## Mus musculus Abhd17b, Alpha/beta hydrolase domain-containing protein 17B

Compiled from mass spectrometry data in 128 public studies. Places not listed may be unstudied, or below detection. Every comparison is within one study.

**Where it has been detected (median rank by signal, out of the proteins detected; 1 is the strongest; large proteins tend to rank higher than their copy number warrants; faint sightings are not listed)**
blood myeloid cells; #2000 of 6000 (1 study)
dentate gyrus; #1800 of 4700 (1 study)
corpus callosum; #2300 of 5100 (2 studies)
nucleus accumbens; #2400 of 5400 (1 study)
spinal cord stem cell cultures; #3000 of 7700 (1 study)
B cells; #2900 of 6800 (2 studies, 2600 to 3200)
pancreatic cancer cells; #3000 of 7100 (1 study)
cancer-associated fibroblasts; #2700 of 5500 (1 study)
spinal cord; #2600 of 5300 (2 studies, 2300 to 3000)
spleen B cells; #2800 of 5900 (2 studies)
spinal cord neural stem cells; #2700 of 5400 (1 study)
cerebral cortex; #3200 of 7100 (4 studies, 2200 to 4000)
round spermatids; #3000 of 6100 (2 studies, 2600 to 3400)
colon epithelial cells; #3200 of 6800 (3 studies, 2200 to 3900)
ML-1 cells; #3300 of 7000 (1 study)
thalamus; #3800 of 8800 (1 study)
C2C12 myotubes; #2500 of 3600 (1 study)
hippocampus; #3300 of 6300 (16 studies, middle half 2900 to 3700)
colon epithelium (Mus musculus with Citrobacter rodentium); #3300 of 6300 (1 study)
brain; #3300 of 6400 (18 studies, middle half 2700 to 4200)
spleen; #3900 of 8200 (2 studies, 3600 to 4200)
lung neutrophils; #2800 of 4200 (1 study)
prefrontal cortex; #3500 of 6200 (3 studies, 3300 to 4000)
mast cells; #3600 of 6600 (1 study)
liver-recruited macrophages; #3000 of 4600 (1 study)
proximal colon; #3500 of 5900 (1 study)
frontal cortex; #3400 of 5400 (2 studies, 2800 to 4000)
Ba/F3 cells; #3300 of 4900 (1 study)
cytotoxic T cells; #3800 of 6600 (1 study)
striatum; #3900 of 6500 (5 studies, 2600 to 4500)
cortical neurons; #3700 of 6000 (1 study)
Hepa 1-6 cells; #4300 of 7800 (1 study)
marginal zone B cells; #3400 of 4900 (1 study)
splenic marginal zone B cells; #3400 of 4900 (1 study)
hippocampal neurons; #4400 of 8000 (1 study)
hypothalamus; #4000 of 6700 (4 studies, 2800 to 4300)
embryonic stem cells; #3700 of 5700 (2 studies, 2500 to 4900)
primary neurons; #4700 of 9200 (1 study)
NIH-3T3 cells; #4100 of 6800 (1 study)
mIMCD3 cells; #3700 of 5400 (1 study)
small cell lung cancer cells; #3800 of 5700 (1 study)
bone marrow inflammatory monocytes; #4100 of 6700 (1 study)
preosteoclasts; #3800 of 5600 (1 study)
hippocampal graft (Homo sapiens with Mus musculus); #4500 of 7600 (1 study)
intestinal epithelial cells; #4400 of 7300 (1 study)
cerebellum; #4200 of 6700 (4 studies, 3800 to 4400)
gonadal white adipocytes; #4500 of 7600 (1 study)
hematopoietic progenitor cells; #4200 of 6600 (1 study)
cortex; #4200 of 6700 (1 study)
Th2 cells; #4500 of 7200 (1 study)
CD4+ T cells; #4500 of 7400 (2 studies, 4300 to 4700)
bone marrow-derived macrophages; #4700 of 7800 (3 studies, 4100 to 5200)
subcutaneous adipose tissue; #5000 of 8700 (1 study)
brown adipose tissue; #4800 of 7900 (1 study)
peritoneal macrophages; #4500 of 6800 (1 study)
γδT17 cells; #4300 of 6100 (1 study)
lung fibroblasts; #4600 of 7100 (1 study)
kidney glomerulus; #5100 of 8800 (1 study)
visceral adipose tissue; #5100 of 8700 (1 study)
pancreatic islets; #5100 of 8500 (2 studies, 4700 to 5400)
cultured microglia; #4700 of 7000 (1 study)
liver; #5000 of 7800 (4 studies, 2400 to 7000)
thymus; #5100 of 8000 (1 study)
stomach; #5200 of 7700 (1 study)
embryonic fibroblasts; #5200 of 7700 (4 studies, 4700 to 6200)
testis; #5500 of 8600 (1 study)
lung; #5500 of 7900 (1 study)
BV-2 cells; #5600 of 8100 (1 study)
IMG microglial cells; #5700 of 8100 (1 study)

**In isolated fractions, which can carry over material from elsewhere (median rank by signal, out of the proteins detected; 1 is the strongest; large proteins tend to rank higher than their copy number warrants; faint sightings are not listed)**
brain, myelin; #470 of 1600 (1 study)
bone marrow, membranes; #1700 of 8900 (1 study)

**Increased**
LPS plus dexamethasone vs LPS alone (24 h) [bone marrow-derived macrophages differentiated in vitro with M-CSF from C57BL/6J mice]: 1.9× (n=4)
CD3/CD28 activation for 48 h vs non-stimulated, empty vector [primary CD4+ T cells from mice transduced with an empty vector]: 2.1× (n=4)
Hpb infection (day 14) vs naive, in mast cell ST2 cKO mice [duodenum of adult MCPT5Cre x ST2f/f mast cell ST2 conditional knockout mice]: 1.7× (n=4)
CYLD-deficient vs wild-type, day 4 of reprogramming [mouse embryonic fibroblasts and early iPSC colonies during reprogramming with Yamanaka factors]: 1.7× (n=3)
poly(I:C) (10 µg/ml, 24 h) vs untrained [macrophages differentiated in culture from mouse Hoxb8 progenitors with M-CSF]: 1.6× (n=4)
round spermatids vs late diplotene spermatocytes [sorted male germ cells from mouse testis]: 2× (n=3)
zygotene vs leptotene spermatocytes [sorted male germ cells from mouse testis]: 2.3× (n=3)

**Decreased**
LPS + IL-4 stimulation vs naive [primary B cells from mouse lymph nodes, activated in culture]: 2× (n=3)
activated vs naive [primary B cells from mouse lymph nodes]: 5.3× (n=3)
LPS and IL-4 (24 h) vs naive [CD19+ B cells sorted from lymph nodes of adult C57BL/6 mice]: 2.1× (n=3)
anti-CD40 (40 h) vs naive [B cells purified from lymph nodes of adult C57BL/6 mice]: 1.8× (n=3)
anti-CD40 + IL-4 (40 h) vs naive [B cells purified from lymph nodes of adult C57BL/6 mice]: 2.5× (n=3)
anti-IgM (40 h) vs naive [B cells purified from lymph nodes of adult C57BL/6 mice]: 3.7× (n=3)
anti-IgM + anti-CD40 (40 h) vs naive [B cells purified from lymph nodes of adult C57BL/6 mice]: 3.6× (n=3); this study has 2 more such comparisons
Compound 27 Elovl1 inhibitor (5 days) vs vehicle [cytoplasmic fraction of bone marrow cells from INR leukemic mice co-cultured with bone marrow endothelial cells]: 1.9× (n=3)
Clpp knockout vs control, both with non-targeting siRNA [immortalized mouse embryonic fibroblasts]: quantified only in control (n=3)
6-AN/Cys@ZIF-8 (24 h) vs untreated [mouse Hepa1-6 hepatoma cells]: 1.7× (n=4)

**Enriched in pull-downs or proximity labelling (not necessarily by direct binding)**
10 µM sterculic acid vs vehicle, no LPS [streptavidin pull-downs of biotin-tetrazine clicked proteins from mouse DC2.4 dendritic cells]: 2.3× (n=3)
10 µM sterculic acid vs vehicle, both after 100 ng/mL LPS for 24 h [streptavidin pull-downs of biotin-tetrazine clicked proteins from mouse DC2.4 dendritic cells]: 4.1× (n=3)
LysoTag lysosome IP vs mock IP [anti-HA pull-downs from homozygous VPS35 D620N knock-in mouse embryonic fibroblasts]: 6.3× (n=6)
hydroxylamine-treated vs no-hydroxylamine control, untreated cells [acyl-biotin exchange pull-downs from immortalized mouse bone marrow-derived macrophages]: quantified only in untreated HA+ (n=3)
hydroxylamine-treated vs no-hydroxylamine control, LPS-stimulated cells [acyl-biotin exchange pull-downs from immortalized mouse bone marrow-derived macrophages]: 18× (n=3)
TMEM192-3xHA anti-HA LysoIP vs untagged background, cells without human APOE [anti-HA lysosome immunoprecipitates from mouse Neuro-2a neuroblastoma cells]: 1200× (n=3)
TMEM192-3xHA anti-HA LysoIP vs untagged background, cells expressing human APOE3 [anti-HA lysosome immunoprecipitates from mouse Neuro-2a neuroblastoma cells]: 29× (n=3)
TMEM192-3xHA anti-HA LysoIP vs untagged background, cells expressing human APOE4 [anti-HA lysosome immunoprecipitates from mouse Neuro-2a neuroblastoma cells]: 2400× (n=3)

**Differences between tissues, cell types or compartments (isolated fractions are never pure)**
MoVes vs large EVs [extracellular vesicles from mouse 4T1 breast cancer cells]: 1.8× lower (n=3)
brain capillary fraction vs whole brain lysate [Mus musculus]: 1.7× lower (n=4)
kidney vs brain [Mus musculus]: 2.7× lower (n=2)
liver vs brain [Mus musculus]: 2× lower (n=2)
sorted mast cells vs total peritoneal exudate cells [Mus musculus]: 2.5× higher (n=6)
pDC vs cDC2 [Mus musculus]: 2.3× higher (n=4)